PON1 (Paraoxonase), Bos taurus

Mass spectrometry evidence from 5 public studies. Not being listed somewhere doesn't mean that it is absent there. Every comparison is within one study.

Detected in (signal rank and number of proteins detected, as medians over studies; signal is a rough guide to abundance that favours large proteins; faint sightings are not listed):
blood plasma  no. 76 of 220 (2 studies, 76 to 77)
submandibular gland  no. 1300 of 3100 (1 study)
testis  no. 2300 of 4400 (1 study)
kidney  no. 3300 of 5200 (1 study)